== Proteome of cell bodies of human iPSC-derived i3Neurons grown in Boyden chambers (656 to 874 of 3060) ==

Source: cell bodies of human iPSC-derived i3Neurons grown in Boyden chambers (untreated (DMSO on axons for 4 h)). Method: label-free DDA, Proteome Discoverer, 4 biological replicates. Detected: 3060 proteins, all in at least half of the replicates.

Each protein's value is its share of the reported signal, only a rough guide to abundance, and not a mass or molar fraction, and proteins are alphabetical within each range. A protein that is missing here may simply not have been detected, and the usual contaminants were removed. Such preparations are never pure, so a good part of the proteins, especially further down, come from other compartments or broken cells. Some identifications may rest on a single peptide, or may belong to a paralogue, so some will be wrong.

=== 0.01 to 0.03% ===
gene	protein
AASS	Alpha-aminoadipic semialdehyde synthase, mitochondrial
ACACA	Acetyl-CoA carboxylase 1
ADAR	Double-stranded RNA-specific adenosine deaminase
ADSL	Adenylosuccinate lyase
AFDN	Afadin
AIMP2	Aminoacyl tRNA synthase complex-interacting multifunctional protein 2
AP1G1	AP-1 complex subunit gamma-1
AP3B2	AP-3 complex subunit beta-2
AP3D1	AP-3 complex subunit delta-1
APEH	Acylamino-acid-releasing enzyme
APMAP	Adipocyte plasma membrane-associated protein
ARF4	ADP-ribosylation factor 4
ASMTL	Probable bifunctional dTTP/UTP pyrophosphatase/methyltransferase protein
ASS1	Argininosuccinate synthase
ATAT1	Alpha-tubulin N-acetyltransferase 1
ATP5MF	ATP synthase F(0) complex subunit f, mitochondrial
ATP6V0D1	V-type proton ATPase subunit d 1
ATP6V1C1	V-type proton ATPase subunit C 1
ATP6V1H	V-type proton ATPase subunit H
ATP8A1	Phospholipid-transporting ATPase IA
ATXN10	Ataxin-10
BAX	Apoptosis regulator BAX
BCLAF1	Bcl-2-associated transcription factor 1
BSCL2	Seipin
CAPZA2	F-actin-capping protein subunit alpha-2
CBX5	Chromobox protein homolog 5
CDC37	Hsp90 co-chaperone Cdc37
CDH2	Cadherin-2
CHD4	Chromodomain-helicase-DNA-binding protein 4
CIRBP	Cold-inducible RNA-binding protein
CKMT1A	Creatine kinase U-type, mitochondrial
CLIP2	CAP-Gly domain-containing linker protein 2
COPG2	Coatomer subunit gamma-2
COPS3	COP9 signalosome complex subunit 3
COPS4	COP9 signalosome complex subunit 4
CORO7	Coronin-7
CRABP2	Cellular retinoic acid-binding protein 2
CRIP2	Cysteine-rich protein 2
CSDE1	Cold shock domain-containing protein E1
CSNK2B	Casein kinase II subunit beta
CTBP1	C-terminal-binding protein 1
CTSC	Dipeptidyl peptidase 1
CUL3	Cullin-3
CYB5R1	NADH-cytochrome b5 reductase 1
CYC1	Cytochrome c1, heme protein, mitochondrial
CYFIP2	Cytoplasmic FMR1-interacting protein 2
DDAH1	N(G),N(G)-dimethylarginine dimethylaminohydrolase 1
DHX30	ATP-dependent RNA helicase DHX30
DIABLO	Diablo IAP-binding mitochondrial protein
DNAJA2	DnaJ homolog subfamily A member 2
DNAJC5	DnaJ homolog subfamily C member 5
DNM1	Dynamin-1
DNM3	Dynamin-3
DOCK7	Dedicator of cytokinesis protein 7
DST	Dystonin
EBP	3-beta-hydroxysteroid-Delta(8),Delta(7)-isomerase
ECH1	Delta(3,5)-Delta(2,4)-dienoyl-CoA isomerase, mitochondrial
EEF1D	Elongation factor 1-delta
EHD1	EH domain-containing protein 1
EIF3B	Eukaryotic translation initiation factor 3 subunit B
EIF3F	Eukaryotic translation initiation factor 3 subunit F
EIF3I	Eukaryotic translation initiation factor 3 subunit I
ELAVL3	ELAV-like protein 3
EPB41	Protein 4.1
ERC1	ELKS/Rab6-interacting/CAST family member 1
ERH	Enhancer of rudimentary homolog
ERLIN2	Erlin-2
ERP44	Endoplasmic reticulum resident protein 44
ESD	S-formylglutathione hydrolase
FABP3	Fatty acid-binding protein, heart
FADS2	Acyl-CoA 6-desaturase
FARSA	Phenylalanine--tRNA ligase alpha subunit
FBL	rRNA 2'-O-methyltransferase fibrillarin
FKBP3	Peptidyl-prolyl cis-trans isomerase FKBP3
FSD1L	FSD1-like protein
GART	Trifunctional purine biosynthetic protein adenosine-3
GATD3B	Glutamine amidotransferase-like class 1 domain-containing protein 3B, mitochondrial
GDAP1L1	Ganglioside-induced differentiation-associated protein 1-like 1
GLG1	Golgi apparatus protein 1
GLO1	Lactoylglutathione lyase
GLOD4	Glyoxalase domain-containing protein 4
GLRX3	Glutaredoxin-3
GLS	Glutaminase kidney isoform, mitochondrial
GNAI2	Guanine nucleotide-binding protein G(i) subunit alpha-2
GNAQ	Guanine nucleotide-binding protein G(q) subunit alpha
GNS	N-acetylglucosamine-6-sulfatase
GPS1	COP9 signalosome complex subunit 1
GRHPR	Glyoxylate reductase/hydroxypyruvate reductase
GSK3B	Glycogen synthase kinase-3 beta
GSR	Glutathione reductase, mitochondrial
GSS	Glutathione synthetase
GTF2I	General transcription factor II-I
H2AC25	Histone H2A type 3
H3-3A	Histone H3.3
HAGH	Hydroxyacylglutathione hydrolase, mitochondrial
HDAC2	Histone deacetylase 2
HECTD4	Probable E3 ubiquitin-protein ligase HECTD4
HNRNPUL1	Heterogeneous nuclear ribonucleoprotein U-like protein 1
HSD17B4	Peroxisomal multifunctional enzyme type 2
IARS2	Isoleucine--tRNA ligase, mitochondrial
IGF2R	Cation-independent mannose-6-phosphate receptor
IGSF3	Immunoglobulin superfamily member 3
IPO5	Importin-5
IPO7	Importin-7
ISLR2	Immunoglobulin superfamily containing leucine-rich repeat protein 2
ISOC1	Isochorismatase domain-containing protein 1
ISYNA1	Inositol-3-phosphate synthase 1
ITGB1	Integrin beta-1
KCTD12	BTB/POZ domain-containing protein KCTD12
KIF21B	Kinesin-like protein KIF21B
KIF5B	Kinesin-1 heavy chain
LARP1	La-related protein 1
LASP1	LIM and SH3 domain protein 1
LETM1	Mitochondrial proton/calcium exchanger protein
LIPA	Lysosomal acid lipase/cholesteryl ester hydrolase
LRRC40	Leucine-rich repeat-containing protein 40
LTA4H	Leukotriene A-4 hydrolase
LYPLA2	Acyl-protein thioesterase 2
MACF1	Microtubule-actin cross-linking factor 1, isoforms 1/2/3/4/5
MANF	Mesencephalic astrocyte-derived neurotrophic factor
MAOB	Amine oxidase [flavin-containing] B
MAPRE2	Microtubule-associated protein RP/EB family member 2
MICAL1	[F-actin]-monooxygenase MICAL1
MSN	Moesin
MTCH1	Mitochondrial carrier homolog 1
MTHFD1	C-1-tetrahydrofolate synthase, cytoplasmic
MYL12B	Myosin regulatory light chain 12B
MYL6	Myosin light polypeptide 6
NAP1L1	Nucleosome assembly protein 1-like 1
NAPA	Alpha-soluble NSF attachment protein
NDUFB10	NADH dehydrogenase [ubiquinone] 1 beta subcomplex subunit 10
NDUFS8	NADH dehydrogenase [ubiquinone] iron-sulfur protein 8, mitochondrial
NOP58	Nucleolar protein 58
NSDHL	Sterol-4-alpha-carboxylate 3-dehydrogenase, decarboxylating
NUCB1	Nucleobindin-1
NUCKS1	Nuclear ubiquitous casein and cyclin-dependent kinase substrate 1
NUDC	Nuclear migration protein nudC
NUDT21	Cleavage and polyadenylation specificity factor subunit 5
NUTF2	Nuclear transport factor 2
OSBPL8	Oxysterol-binding protein-related protein 8
PAK2	Serine/threonine-protein kinase PAK 2
PDCD6IP	Programmed cell death 6-interacting protein
PPA1	Inorganic pyrophosphatase
PPP1R7	Protein phosphatase 1 regulatory subunit 7
PPP2R2A	Serine/threonine-protein phosphatase 2A 55 kDa regulatory subunit B alpha isoform
PRMT5	Protein arginine N-methyltransferase 5
PRXL2A	Peroxiredoxin-like 2A
PSMB2	Proteasome subunit beta type-2
PSMB3	Proteasome subunit beta type-3
PSMB7	Proteasome subunit beta type-7
PTPA	Serine/threonine-protein phosphatase 2A activator
PTPN1	Tyrosine-protein phosphatase non-receptor type 1
QARS1	Glutamine--tRNA ligase
RAB18	Ras-related protein Rab-18
RAC1	Ras-related C3 botulinum toxin substrate 1
RAD23B	UV excision repair protein RAD23 homolog B
RBM3	RNA-binding protein 3
RBM39	RNA-binding protein 39
RBM4	RNA-binding protein 4
RCN1	Reticulocalbin-1
RO60	RNA-binding protein RO60
RPL19	Large ribosomal subunit protein eL19
RPL21	Large ribosomal subunit protein eL21
RPL27A	Large ribosomal subunit protein uL15
RPL34	Large ribosomal subunit protein eL34
RPL35	Large ribosomal subunit protein uL29
RPL35A	Large ribosomal subunit protein eL33
RPL9	Large ribosomal subunit protein uL6
RPS11	Small ribosomal subunit protein uS17
RPS12	Small ribosomal subunit protein eS12
RPS19	Small ribosomal subunit protein eS19
RPS20	Small ribosomal subunit protein uS10
RPS23	Small ribosomal subunit protein uS12
RPS24	Small ribosomal subunit protein eS24
RPS26	Small ribosomal subunit protein eS26
RPS5	Small ribosomal subunit protein uS7
SAE1	SUMO-activating enzyme subunit 1
SCGN	Secretagogin
SEC22B	Vesicle-trafficking protein SEC22b
SEC23A	Protein transport protein Sec23A
SEC31A	Protein transport protein Sec31A
SEC63	Translocation protein SEC63 homolog
SF3A3	Splicing factor 3A subunit 3
SGTA	Small glutamine-rich tetratricopeptide repeat-containing protein alpha
SH3BGRL3	SH3 domain-binding glutamic acid-rich-like protein 3
SLC16A1	Monocarboxylate transporter 1
SLC25A24	Mitochondrial adenyl nucleotide antiporter SLC25A24
SNRPD1	Small nuclear ribonucleoprotein Sm D1
SNRPD3	Small nuclear ribonucleoprotein Sm D3
SOD2	Superoxide dismutase [Mn], mitochondrial
SRI	Sorcin
SRP14	Signal recognition particle 14 kDa protein
SRSF6	Serine/arginine-rich splicing factor 6
SSRP1	FACT complex subunit SSRP1
STRBP	Spermatid perinuclear RNA-binding protein
STT3A	Dolichyl-diphosphooligosaccharide--protein glycosyltransferase subunit STT3A
STX1B	Syntaxin-1B
STX7	Syntaxin-7
SUGP2	SURP and G-patch domain-containing protein 2
SUMO4	Small ubiquitin-related modifier 4
SUPT16H	FACT complex subunit SPT16
SURF4	Surfeit locus protein 4
SYP	Synaptophysin
SYT7	Synaptotagmin-7
TECR	Very-long-chain enoyl-CoA reductase
THRAP3	Thyroid hormone receptor-associated protein 3
TMEM30A	Cell cycle control protein 50A
TMEM97	Sigma intracellular receptor 2
TMSB4X	Thymosin beta-4
TPR	Nucleoprotein TPR
TRA2B	Transformer-2 protein homolog beta
TRIO	Triple functional domain protein
TUBAL3	Tubulin alpha chain-like 3
UBE2V1	Ubiquitin-conjugating enzyme E2 variant 1
UBTF	Nucleolar transcription factor 1
USO1	General vesicular transport factor p115
VAMP2	Vesicle-associated membrane protein 2
VAPA	Vesicle-associated membrane protein-associated protein A
VCL	Vinculin